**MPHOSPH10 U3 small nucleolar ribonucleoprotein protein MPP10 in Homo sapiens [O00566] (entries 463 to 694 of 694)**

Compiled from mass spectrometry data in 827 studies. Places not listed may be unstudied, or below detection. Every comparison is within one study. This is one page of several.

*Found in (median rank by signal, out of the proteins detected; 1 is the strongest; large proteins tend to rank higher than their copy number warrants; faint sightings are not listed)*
  MRC-5 cells (Homo sapiens with Simian adenovirus Y25 with Severe acute respiratory syndrome coronavirus 2)  rank 3700 of 5900 (1 study)
  GSC456 glioblastoma stem cells  rank 4000 of 7000 (1 study)
  brain microvascular endothelial cells  rank 3500 of 5100 (4 studies, 2300 to 4100)
  tumor  rank 3800 of 6200 (1 study)
  Flp-In T-REx 293 cells  rank 4500 of 8300 (1 study)
  LGG275 astrocytoma cells  rank 3600 of 5300 (1 study)
  Mast97 cells  rank 4600 of 8700 (1 study)
  hepatocytes  rank 3600 of 5200 (1 study)
  bone marrow mesenchymal stromal cells  rank 3900 of 5800 (1 study)
  colorectal tumor  rank 5100 of 10000 (1 study)
  hepatic stellate cells  rank 4100 of 6400 (1 study)
  DKFZ-BT66 cells  rank 3800 of 5700 (1 study)
  esophagus  rank 3900 of 5900 (2 studies, 3700 to 4100)
  skin organoid epidermis  rank 4300 of 7100 (1 study)
  MAST109 cells  rank 4800 of 8700 (1 study)
  synovial fibroblasts  rank 4000 of 6000 (1 study)
  iPSC-derived midbrain progenitor cells  rank 4300 of 6700 (1 study)
  iPSC-derived retinal pigment epithelium  rank 4500 of 7600 (1 study)
  soleus muscle  rank 4000 of 5800 (1 study)
  microglia  rank 4500 of 7200 (1 study)
  midbrain organoids  rank 4300 of 6300 (1 study)
  placenta barrier model  rank 4600 of 7000 (1 study)
  head and neck squamous cell carcinoma tumor  rank 5300 of 9200 (1 study)
  jejunal enteroids  rank 4700 of 6700 (1 study)
  prostate cancer organoids  rank 4900 of 7100 (1 study)
  NCI-H660 cells  rank 6100 of 9500 (1 study)
  prefrontal cortex  rank 6000 of 8500 (1 study)

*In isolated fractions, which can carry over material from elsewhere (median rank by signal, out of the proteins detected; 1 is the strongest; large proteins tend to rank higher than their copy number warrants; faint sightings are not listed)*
  HCT116 cells, nucleoli  rank 70 of 970 (1 study)
  Huh7 cells, nucleus  rank 250 of 4200 (1 study)
  RPE1 cells, chromatin  rank 410 of 4600 (1 study)
  U2OS cells, microtubule-enriched residue  rank 360 of 2800 (1 study)
  HEK293 cells, Sarkosyl-soluble fraction  rank 420 of 3300 (1 study)
  HCT116 cells, nucleus  rank 460 of 3700 (2 studies, 300 to 620)
  HEK293T cells, microsomes  rank 650 of 6400 (1 study)
  HL-60 cells, nucleus  rank 310 of 1300 (1 study)
  H1299 cells, nuclear inclusions  rank 550 of 3300 (1 study)
  iPSC-derived cardiac fibroblast matrix, decellularized extracellular matrix  rank 810 of 5700 (1 study)
  KBM-7 cells, chromatin  rank 610 of 3200 (1 study)
  fibroblasts, nucleus  rank 870 of 6600 (1 study)
  fibroblasts, nucleus (Homo sapiens with Murine respirovirus)  rank 880 of 6600 (1 study)
  HEK293 cells, nucleoplasm  rank 650 of 3400 (1 study)
  naive pluripotent stem cells, chromatin  rank 920 of 5600 (1 study)
  HEK293 cells, chromatin  rank 870 of 4500 (1 study)
  MDA-MB-231 cells, nucleus  rank 890 of 4600 (1 study)
  BLaER1 cells, chromatin  rank 970 of 4800 (1 study)
  foreskin fibroblasts, nucleus  rank 950 of 4500 (1 study)
  U2OS cells, chromatin  rank 860 of 3600 (2 studies, 560 to 1100)
  SU-DHL-5 cells, chromatin  rank 990 of 3400 (1 study)
  HEK293F cells, nucleus  rank 1300 of 5100 (1 study)

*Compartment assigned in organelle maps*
  nucleus  U2OS cells, NCI-H1568 cells, NCI-H1975 cells, NCI-H2009 cells, NCI-H727 cells, Flp-In 293 cells, SGBS preadipocytes, CFBE41o- cells
  nucleolus  HEK293 cells, THP-1 cells, HCT116 cells

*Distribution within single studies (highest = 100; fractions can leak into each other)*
  induced pluripotent stem cells 100, embryoid bodies 85, foreskin fibroblasts 54
  SIG-M5 cells 100, U-937 cells 99, HEL92.1.7 cells 95, Kasumi-1 cells 80, down to HL-60 cells 38
  KYSE-270 cells 100, SU.86.86 cells 69, COR-L24 cells 24, TT cells 20
  induced pluripotent stem cells 100, HUVEC 31, iPSC-derived endothelial cells 30
  HCT116 cells 100, U2OS cells 81, HEK293T cells 74, RPE1 cells 51
  HepG2 cells 100, PLC/PRF/5 cells 74, HuH-1 cells 67, Huh7 cells 63, down to SNU-387 cells 17
  MIA PaCa-2 cells 100, SW1990 cells 79, PANC-1 cells 60, AsPC-1 cells 53, down to Panc 10.05 cells 36
  HepG2 cells 100, PLC/PRF/5 cells 74, HuH-1 cells 68, Huh7 cells 64, down to SNU-387 cells 18
  fractions of neural stem cells: nucleus 100, cytosol 22, whole 19
  K562 cells 100, NOMO-1 cells 58, MOLM-16 cells 45
  fractions of HEK293T cells: microsomes 100, REEP5-positive ER membrane vesicles 47, whole 40

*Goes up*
  ITM2B knockdown vs control, in migrasomes purified from human 786-O renal carcinoma cells: 1.6x (n=3)
  gemcitabine (20 nM, 24 h) vs untreated, in human A375 melanoma cells: 1.6x (n=3)
  HIV-1 and SARS-CoV-2 co-infection vs mock, in primary human brain astrocytes cultured from healthy cortical tissue: 1.5x (n=3)
  EBV infection (2 days) vs uninfected, in primary B cells isolated from human peripheral blood and cultured: 1.8x (n=3)
  EBV infection (4 days) vs uninfected, in primary B cells isolated from human peripheral blood and cultured: 1.9x (n=3)
  EBV infection (7 days) vs uninfected, in primary B cells isolated from human peripheral blood and cultured: 1.5x (n=3)
  ML-792 (SUMOi) vs DMSO, 24 h after induction, in chromatin fraction of human BLaER1 cells: 1.8x (n=3)
  96 h after BCR stimulation vs before stimulation, in primary chronic lymphocytic leukemia B cells from peripheral blood of patients, cultured ex vivo: 2x (n=6)
  colorectal cancer tumor vs adjacent normal tissue, in colon tissue from colorectal cancer patients: 2.2x (n=45)
  interferon gamma (600 ng/ml, 48 h) vs DMSO vehicle control, in colorectal cancer patient-derived organoid cells expanded in culture: 1.3x (n=3)
  STIL vs FOXJ1-negative epithelium, in laser-microdissected epithelial cells from human fallopian tube lesions and high-grade serous carcinoma: 1.6x (n=8)
  invasive carcinoma vs FOXJ1-negative epithelium, in laser-microdissected epithelial cells from human fallopian tube lesions and high-grade serous carcinoma: 1.9x (n=6)
  HCMV infection (72 h) vs mock, in wild-type cells, in human HFF-1 foreskin fibroblasts: 1.7x (n=4)
  HCMV infection (72 h) vs mock, in ZAP knockout cells, in human HFF-1 foreskin fibroblasts: 1.6x (n=4)
  50 µM mitragynine (24 h) vs DMSO vehicle, in human HT-29 colorectal adenocarcinoma cells: 1.6x (n=5)
  MERS-CoV infection (24 h) vs mock, in human Huh7 hepatoma cells: 1.4x (n=3)
  FAM134A/B/C, TEX264 and CCPG1 quintuple knockout vs wild type, in day-12 induced neurons derived from human H9 embryonic stem cells: 1.3x (n=3)
  lesional vs non-lesional skin of psoriasis patients, in laser-microdissected inner epidermis (excluding stratum corneum) of human skin biopsies: 1.6x (n=8)
  chronic BRAF-inhibitor resistant vs parental, both DMSO-treated, in human K029A melanoma cells: 1.5x (n=3)
  stimulation (anti-CD3/CD28, IL-12, IL-18, 18 h) vs IL-2 only, in IL-2 expanded human MAIT cells isolated from blood and cultured: 1.7x (n=4)
  signet ring carcinoma cells vs non-cancerous epithelial cells, in laser-microdissected cells from formalin-fixed prostate tissue of a patient with signet ring cell carcinoma: 1.7x (n=3)
  12 h after enzymatic dissociation vs undissociated monolayer, in human induced pluripotent stem cell-derived retinal pigment epithelium monolayers: 1.4x (n=3)
  48 h after enzymatic dissociation vs undissociated monolayer, in human induced pluripotent stem cell-derived retinal pigment epithelium monolayers: 1.6x (n=3)
  TNF plus Smac mimetic plus IDN-6556 (7 h) vs untreated, in culture supernatant of human U937 cells: quantified only in necroptosis 7h (n=4)

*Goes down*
  PeS-9 (4 µM, 48 h) vs DMSO vehicle, in human 22Rv1 prostate cancer cells: 1.6x (n=3)
  22Rv1 prostate cancer cells vs benign RWPE-1 cells, both in MEM, in human 22Rv1 prostate cancer cells vs human RWPE-1 benign prostate epithelial cells: 1.8x (n=3)
  osteogenic induction for 14 days vs growth medium (day 0), mock control cells, in human ASC/TERT1 adipose-derived mesenchymal stem cells carrying an empty vector: 2.7x (n=3)
  day 25 vs day 0 of differentiation, in human cerebral organoids derived from stem cells: 1.5x (n=4)
  day 43 vs day 0 of differentiation, in human cerebral organoids derived from stem cells: 1.8x (n=4)
  day 70 vs day 0 of differentiation, in human cerebral organoids derived from stem cells: 2.1x (n=4)
  day 120 vs day 0 of differentiation, in human cerebral organoids derived from stem cells: 2x (n=4)
  cortical organoids (IDMA medium) vs undifferentiated iPSCs, in 10-week cortical organoids differentiated from human induced pluripotent stem cells vs human induced pluripotent stem cells (UCLiOO017-A-1 line): 28x (n=3)
  conversion into adipocyte-like cells vs non-converted fibroblasts, in normal human dermal fibroblasts cultured in vitro: 4.1x (n=6)
  14 days of differentiation (PBS) vs undifferentiated, in human neural stem cells differentiated in culture for 14 days vs human neural stem cells in culture: 2.5x (n=3)
  embryoid body differentiation vs undifferentiated stem cells, in embryoid bodies differentiated from human HS980 embryonic stem cells vs human HS980 embryonic stem cells: 1.3x (n=3)
  doxycycline-induced EWSR1-FLI1 knockdown vs untreated, in human EW-1 Ewing sarcoma cells with doxycycline-inducible EWSR1-FLI1 shRNA: 1.6x (n=3)
  HSV-1 infection 48 h vs 0 h, in human gingival fibroblasts cultured in vitro: 1.6x (n=3)
  5 µM FRB44 vs untreated, in patient-derived GNS166 glioma stem cells cultured as adherent neural stem cell cultures: 1.6x (n=4)
  gefitinib-resistant HCC827/GR vs parental HCC827, in human HCC827 lung adenocarcinoma cells: 1.8x (n=3)
  CSC-enriched spheroids in serum-free 3D culture vs adherent parental cells in serum-containing medium, in human HCT116 colorectal cancer cells: 2.6x (n=3)
  Httex1 72Q vs Httex1 16Q, in urea-soluble insoluble fraction of human HEK293 cells transfected with huntingtin exon 1 constructs: 1.9x (n=3)
  POMGNT1 knockout vs wild type, in human HEK293T cells: 1.7x (n=5)
  chronic heat stress 39 °C for 4 days vs 37 °C, Hsp90α knockout, in human HEK293T cells: 1.9x (n=3)
  14 days on 2D polystyrene vs day 0, in CD34-positive hematopoietic stem cells from mobilized peripheral blood of healthy donors, expanded in vitro: 1.7x (n=4)
  14 days on 3D PDMS scaffolds vs day 0, in CD34-positive hematopoietic stem cells from mobilized peripheral blood of healthy donors, expanded in vitro: 1.6x (n=4)
  day 11 vs day 7 of culture, in human hematopoietic stem cells cultured ex vivo: 2.6x (n=4)
  sodium butyrate (0.5 mM, 5 days) vs undifferentiated, in human HL-60 clone 15 cells: 2.2x (n=4)
  sodium butyrate plus IL-5 (5 days) vs undifferentiated, in human HL-60 clone 15 cells: 4.6x (n=4)
  ionizing radiation-induced senescence vs proliferating cells, in human hTERT RPE-1 retinal pigment epithelial cells: 2x (n=4)
  dengue virus 2 infection vs mock, in empty-vector control cells, in human Huh7.5 hepatoma cells transduced with lentivirus: 1.7x (n=5)
  day 7 vs day 0 of differentiation, in human imBMEP-A immortalized bone marrow erythroid progenitor cells: 2.4x (n=8)
  Inflachromene (5 days) vs untreated, in proliferative early-passage human IMR90 lung fibroblasts: 1.7x (n=3)
  induced hepatocytes vs iPSCs, both control, in induced hepatocytes differentiated from human iPSCs in culture vs human induced pluripotent stem cells: 2.8x (n=5)
  Ngn2-induced neurons (18 days) vs hiPSCs, in human hiPSC-derived Ngn2-induced neurons vs human hiPSCs: 8.5x (n=2)
  day 1 vs day 0 of neuronal differentiation, in H9 human embryonic stem cells differentiating into induced neurons by NGN2 induction: 1.5x (n=2)
  day 2 vs day 0 of neuronal differentiation, in H9 human embryonic stem cells differentiating into induced neurons by NGN2 induction: 1.8x (n=2)
  day 4 vs day 0 of neuronal differentiation, in H9 human embryonic stem cells differentiating into induced neurons by NGN2 induction: 2.1x (n=2)
  day 6 vs day 0 of neuronal differentiation, in H9 human embryonic stem cells differentiating into induced neurons by NGN2 induction: 2.2x (n=2); this study has 3 more such comparisons
  day 40 neurons vs undifferentiated iPSCs, in human iPSC-derived NGN2-induced glial-free excitatory neurons (igNeurons) differentiated from iPSCs: 1.6x (n=3)
  day 7 of neuronal induction vs undifferentiated iPSCs, in human iPSC-derived cells carrying doxycycline-inducible NGN2, cultured feeder-free: 3.1x (n=3)
  day 14 of neuronal induction vs undifferentiated iPSCs, in human iPSC-derived cells carrying doxycycline-inducible NGN2, cultured feeder-free: 4.4x (n=3)
  day 60 vs day 5 of maturation, wild type, in human iPSC-derived cardiomyocytes: 5.5x (n=3)
  day 60 vs day 5 of maturation, cTnC D65A mutant, in human iPSC-derived cardiomyocytes: 11x (n=3)
  iPSC-derived endothelial cells (day 21) vs undifferentiated iPSCs, in human iPSC-derived endothelial cells vs human induced pluripotent stem cells: 2.7x (n=3)
  day 17 of differentiation vs day 0, in human induced pluripotent stem cells differentiated into keratinocytes in culture: 2.7x (n=5)
  day 7 of neuronal differentiation vs undifferentiated iPSCs, in human KOLF2.1J iPSCs differentiated into neurons in culture: 2.5x (n=5)
  day 10 of neuronal differentiation vs undifferentiated iPSCs, in human KOLF2.1J iPSCs differentiated into neurons in culture: 2.1x (n=5)
  day 21 of neuronal differentiation vs undifferentiated iPSCs, in human KOLF2.1J iPSCs differentiated into neurons in culture: 2.3x (n=5)
  day 28 of neuronal differentiation vs undifferentiated iPSCs, in human KOLF2.1J iPSCs differentiated into neurons in culture: 3.2x (n=5)
  day 13 of differentiation vs day 0 iPSCs, in human Ff-I01 iPSCs differentiated into hepatocyte-like cells in 2D culture: 1.6x (n=3)
  day 17 of differentiation vs day 0 iPSCs, in human Ff-I01 iPSCs differentiated into hepatocyte-like cells in 2D culture: 1.8x (n=2)
  day 21 of differentiation vs day 0 iPSCs, in human Ff-I01 iPSCs differentiated into hepatocyte-like cells in 2D culture: 2.7x (n=3)
  ATP6V1E1 knockdown vs non-targeting control, in lysosomes isolated by Lyso-IP from human K562 CRISPRi cells (total lysosomal extract): 2.1x (n=3)
  imatinib-resistant ImR vs parental K562, both drug-free, in human K562 chronic myeloid leukemia cells and their imatinib-resistant derivative ImR: 1.5x (n=4)
  LNCaP prostate cancer cells vs benign RWPE-1 cells, both in MEM, in human LNCaP prostate cancer cells vs human RWPE-1 benign prostate epithelial cells: 1.6x (n=3)
  day 15 of differentiation vs day 0, wild type, in human LUHMES cells differentiated towards neurons in culture: 4.6x (n=3)
  TGF-β1 (10 days) vs untreated, in human MCF10A cells: 1.4x (n=2)
  long-term estrogen-deprived (LTED) vs parental, both serum-starved and unstimulated, in human MCF7 breast cancer cells: 1.5x (n=3)
  long-term estrogen-deprived (LTED) cells in their own estrogen-free medium vs parental cells in normal medium, in human MCF7 breast cancer cells: 1.9x (n=3)
  long-term estrogen deprivation vs parental regular medium, in human MCF7 breast cancer cells: 2.2x (n=3)
  palbociclib (7 days) vs DMSO, in serum-containing medium, in human MDA-MB-231 breast cancer cells: 3x (n=2)
  palbociclib (7 days) vs DMSO, serum-free medium for the last 24 h, in human MDA-MB-231 breast cancer cells: 2.3x (n=3)
  actinomycin D (18 h) vs untreated, in human MDA-MB-231 breast cancer cells: 1.9x (n=5)
  BMH-21 (18 h) vs untreated, in human MDA-MB-231 breast cancer cells: 2x (n=5)
  100 nM crenolanib vs DMSO control, in human MOLM-14 acute myeloid leukemia cells: 1.3x (n=3)
  wheldone (1 µM, 24 h) vs DMSO, in human OV231 ovarian cancer cells: 1.5x (n=3)
  5 uM brequinar (24 h) vs DMSO, in human PaTu-8902 pancreatic cancer cells: 1.5x (n=3)
  500 nM brequinar (7 days) vs DMSO, in human PaTu-8902 pancreatic cancer cells: 1.8x (n=3)
  5 uM brequinar (7 days) vs DMSO, in human PaTu-8902 pancreatic cancer cells: 3.1x (n=3)
  5 uM brequinar (24 h) vs DMSO, in human PaTu-8988T pancreatic cancer cells: 1.6x (n=3)
  PC3 prostate cancer cells vs benign RWPE-1 cells, both in MEM, in human PC3 prostate cancer cells vs human RWPE-1 benign prostate epithelial cells: 1.6x (n=3)
  STAU1 knockdown vs control, in human RD embryonal rhabdomyosarcoma cells: 1.5x (n=3)
  day 3 vs day 0 of neuronal induction, 2D culture, in human ReNcell neural stem cells differentiated into neurons: 1.7x (n=2)
  day 8 vs day 0 of neuronal induction, 2D culture, in human ReNcell neural stem cells differentiated into neurons: 2.5x (n=2)
  day 18 vs day 0 of neuronal induction, 2D culture, in human ReNcell neural stem cells differentiated into neurons: 2.4x (n=2)
  day 3 vs day 0 of neuronal induction, 3D culture, in human ReNcell neural stem cells differentiated into neurons: 1.9x (n=2); this study has 2 more such comparisons
  palbociclib 6 days vs 2 days, in human RPE1 cells arrested in G1 with palbociclib: 1.4x (n=3)
  palbociclib alone (enlarged) vs palbociclib plus Torin1 for 6 days, in human RPE1 cells arrested in G1 with palbociclib: 1.6x (n=3)
  6 h recovery vs no recovery after 1.75 mM formaldehyde, wild type, in DNA-cross-linked proteins purified (PxP) from human RPE1 cells: 4.5x (n=3)
  differentiated vs undifferentiated, wild type, in human SH-SY5Y neuroblastoma cells: 1.5x (n=3)
  retinoic acid in 3% FBS for 6 days vs undifferentiated, in human SH-SY5Y neuroblastoma cells: 1.6x (n=3)
  retinoic acid then retinoic acid plus TPA in 3% FBS for 6 days vs undifferentiated, in human SH-SY5Y neuroblastoma cells: 1.9x (n=3)
  8 days vs 0 min of differentiation, in human pluripotent stem cells differentiating into cerebral organoids: 1.4x (n=4)
  oxaliplatin vs untreated, both with OGT knockdown, in human SW620 colorectal cancer cells: 12x (n=3)
  PMA-differentiated M0 macrophages vs undifferentiated THP-1 monocytes, in PMA-differentiated human THP-1 macrophages vs human THP-1 cells: 1.7x (n=3)
  DON vs untreated, in human U1 promonocytic cells latently infected with HIV-1: 2x (n=3)
  DON plus prostratin vs untreated, in human U1 promonocytic cells latently infected with HIV-1: 2.1x (n=3)
  temozolomide for 6 days vs untreated, in human U251 glioblastoma cells under continuous temozolomide treatment: 1.5x (n=5)
  temozolomide for 10 days vs untreated, in human U251 glioblastoma cells under continuous temozolomide treatment: 1.5x (n=5)
  DON vs untreated, in human U937 promonocytic cells: 2.1x (n=3)
  DON plus prostratin vs untreated, in human U937 promonocytic cells: 2.2x (n=3)
  aging vs control, in human WI-38 fibroblast cells: 2.1x

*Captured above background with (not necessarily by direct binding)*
  anti-SND1 pull-down vs IgG, uninfected cells, in co-immunoprecipitations from human A549-ACE2 cells: 2.5x (n=2)
  anti-SND1 pull-down vs IgG, SARS-CoV-2 infected cells, in co-immunoprecipitations from human A549-ACE2 cells: 2.8x (n=2)
  BirA-ADAR1 p110 vs BirA-GFP, both poly(I:C) treated, in BioID proximity-labeling pull-downs from human Flp-In T-REx 293 cells: quantified only in p110 poly(I:C) (n=3)
  UTP4-GFP pull-down vs control, in anti-GFP pull-downs from human HCT116 cells: 7x (n=3)
  RPS3A-GFP pull-down vs untagged control, in anti-GFP pull-downs from human HCT116 cells: 4.8x (n=3)
  PES1-GFP pull-down vs untagged control, in anti-GFP pull-downs from human HCT116 cells: 4.4x (n=5)
  RPN11-biotin pull-down vs untagged wild-type control, not crosslinked, in streptavidin pull-downs from human HCT116 cells: quantified only in RPN11 bait (n=2)
  APEX2-ULK1 vs APEX2 alone, both with FIP200 siRNA, in APEX2 proximity-labelling streptavidin pull-downs from human HEK293 Flp-In T-REx cells: 4x (n=3)
  K57A-Rlig1 pull-down vs bead control, menadione-treated cells, in pull-downs with recombinant K57A-Rlig1 from lysates of human HEK293 Rlig1-knockout cells vs pull-downs with beads alone from lysates of human HEK293 Rlig1-knockout cells: quantified only in K57A-Rlig1 (n=3)
  TurboID-RNF10 (24 h) pull-down vs TurboID-eGFP (6 h induction) pull-down, in streptavidin pull-downs of biotinylated proteins from human HEK293 Flp-In cells expressing TurboID-RNF10 vs streptavidin pull-downs of biotinylated proteins from human HEK293 Flp-In cells expressing TurboID-eGFP: 4x (n=3)
  H1.2 pull-down vs empty beads, in Strep-Tactin pull-downs from human HEK293T cell lysate: quantified only in H1.2 (n=3)
  TRMT112-BirA* pull-down vs eGFP-BirA*, in BioID streptavidin pull-downs from human HEK293T cells: 4.2x (n=5)
  MBP-Flag-TurboID pull-down vs Flag-TurboID alone, in pull-downs from human HEK293T cells transfected with Flag-TurboID fusion constructs: quantified only in MBP bait (n=3)
  CEP70 CC1-2 fragment pull-down vs RAF1 control pull-down, in anti-FLAG pull-downs from human HEK293T cells transfected with N-terminal Strep-Flag-tagged constructs: quantified only in CEP70 CC1-2 (n=6)
  anti-DCAF1 pull-down vs IgG pull-down, VPR08 (150)-treated cells, in immunoprecipitates from human JJN3 myeloma cells: quantified only in DCAF1 VPR08 150 (n=3)
  IRF9-TurboID vs TurboID-GFP, both with IFN-α2 for 20 min, in streptavidin pull-downs of biotinylated proteins from human MRC-5/hTERT lung fibroblasts expressing TurboID fusions: quantified only in IRF9 20 min (n=3)
  poly(I:C) vs poly(C), in nucleic acid affinity pull-downs from lysates of human THP-1 cells: quantified only in poly(I:C) (n=4)
  TurboID-TAp53β pull-down vs TurboID alone, in streptavidin pull-downs from human U2OS Flp-In T-REx cells expressing TurboID fusions, induced with tetracycline for 24 h: 3.7x (n=3)

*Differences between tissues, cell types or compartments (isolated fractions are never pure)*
  blood outgrowth endothelial cells vs umbilical vein endothelial cells, both untreated, in Homo sapiens: 1.6x lower (n=3)
  nucleus vs cytosol, resting cells, in Homo sapiens CD4+ T cells: 3.9x higher (n=3)
  nucleus vs cytoplasm in mock-infected cells, in Homo sapiens cultured cells: 330x higher (n=4)
  fibroblasts vs embryonic stem cells, in Homo sapiens: 1.7x lower (n=3)
  fibroblasts vs iPSCs, in Homo sapiens: 1.8x lower (n=3)
  foreskin fibroblasts vs H9 embryonic stem cells, in Homo sapiens: 1.3x lower (n=3)
  foreskin fibroblasts vs HS980 embryonic stem cells, in Homo sapiens: 1.4x lower (n=3)
  nuclear vs cytoplasmic fraction, mock-infected, in Homo sapiens foreskin fibroblasts: quantified only in Nucleus mock (n=3)
  HCT116 vs HCT15 cells, both with BSA vehicle, in Homo sapiens: 1.6x higher (n=6)
  nuclear fraction vs cytoplasmic fraction, in Homo sapiens HEK293F cells: quantified only in nucleus input (n=4)
  microsomes vs cell lysate, in human HEK293T cells expressing cleavable epitope-tagged REEP5: 2.4x higher (n=3)
  HepG2 cells vs PH5CH hepatocytes, in Homo sapiens: 3x higher (n=3)
  HLE cells vs PH5CH hepatocytes, in Homo sapiens: 1.8x higher (n=3)
  HUVECs vs iPSCs, in Homo sapiens: 2.6x lower (n=3)
  liver sinusoidal endothelial cells vs hepatocytes, in Homo sapiens: 3.2x higher (n=3)
  nucleus vs whole cell input, in human neural stem cells: 4.3x higher (n=4)
  nucleus vs cytosol, in human neural stem cells: 4.4x higher (n=4)
  islets vs exocrine tissue, non-pregnant, in Homo sapiens: 1.6x lower (n=6)

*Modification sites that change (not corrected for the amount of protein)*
  K197 acetylation (O00566): HDAC3 knockout with catalytically inactive HDAC3 vs wild type, in human HAP1 cells: 1.5x higher (n=3)
  K609 acetylation (O00566): MS-275 (3 µM, 24 h) vs untreated, in human HAP1 cells: 1.4x higher (n=3)
  K618 acetylation (O00566): MS-275 (3 µM, 24 h) vs untreated, in human HAP1 cells: 1.3x lower (n=3)
  K618 acetylation (O00566): HDAC3 knockout with catalytically inactive HDAC3 vs wild type, in human HAP1 cells: 1.6x higher (n=3)
  S163 phosphorylation (O00566): activation for 6 h vs unstimulated, in human Jurkat T cells: 1.8x higher (n=3)
  S167 phosphorylation (O00566): Salmonella infection (30 min) vs uninfected, in human HCT116 cells: 1.5x higher (n=3)
  S167 phosphorylation (O00566): Salmonella infection for 2 h vs 30 min, in human HCT116 cells: 1.8x lower (n=3)
  S167 phosphorylation (O00566): activation for 6 h vs unstimulated, in human Jurkat T cells: 1.6x higher (n=3)
  S167 phosphorylation (O00566): MRTX1257 (24 h) vs DMSO, in human MIA PaCa-2 pancreatic cancer cells: 1.7x higher (n=4)
  S167 phosphorylation (O00566): MRTX1257 (24 h) vs DMSO, in human SW837 colorectal cancer cells: 2.5x higher (n=4)
  S167 phosphorylation (O00566): MRTX1257 (72 h) vs DMSO, in human SW837 colorectal cancer cells: 2.1x higher (n=4)
  S171 phosphorylation (O00566): Salmonella infection (30 min) vs uninfected, in human HCT116 cells: 1.5x higher (n=3)
  S171 phosphorylation (O00566): Salmonella infection for 2 h vs 30 min, in human HCT116 cells: 1.8x lower (n=3)
  S171 phosphorylation (O00566): activation for 6 h vs unstimulated, in human Jurkat T cells: 1.6x higher (n=3)
  S171 phosphorylation (O00566): MRTX1257 (24 h) vs DMSO, in human SW837 colorectal cancer cells: 2.2x higher (n=4)
  S171 phosphorylation (O00566): MRTX1257 (72 h) vs DMSO, in human SW837 colorectal cancer cells: 1.9x higher (n=4)
  S242 phosphorylation (O00566): MRTX1257 (24 h) vs DMSO, in human MIA PaCa-2 pancreatic cancer cells: 1.4x lower (n=4)
  S242 phosphorylation (O00566): okadaic acid vs untreated, in human retinal pigment epithelial cells: 1.4x lower (n=3)
  S242 phosphorylation (O00566): 2 µM rosiglitazone vs solvent control, in differentiated human SGBS adipocytes at day 12: 1.9x higher (n=4)
  S242 phosphorylation (O00566): LB-100 (4 µM, 12 h) vs untreated, in human SW-480 colorectal adenocarcinoma cells: 3.9x lower (n=4)
  S61 phosphorylation (O00566): cisplatin for 24 h vs untreated, V5 control cells, in human OVCAR5 ovarian cancer cells: 3.1x lower (n=4)
  S61 phosphorylation (O00566): kinase-dead DYRK1A(K188R)-SFB vs wild-type DYRK1A-SFB overexpression, in human RPE-1 retinal pigment epithelial cells: 1.4x higher (n=4)